LOC123428052 (UDP-arabinopyranose mutase) in Hordeum vulgare [M0XUK9]

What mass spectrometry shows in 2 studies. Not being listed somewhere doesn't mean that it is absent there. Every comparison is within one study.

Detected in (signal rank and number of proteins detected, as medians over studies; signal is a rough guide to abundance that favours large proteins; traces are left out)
  root tip | no. 780 of 3900 (1 study)
  root | no. 590 of 1900 (1 study)
  shoot | no. 730 of 1800 (1 study)

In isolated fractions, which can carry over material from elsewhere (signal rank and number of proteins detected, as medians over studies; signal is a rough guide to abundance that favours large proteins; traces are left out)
  root tip, chromosome-depleted fraction | no. 1100 of 4200 (1 study)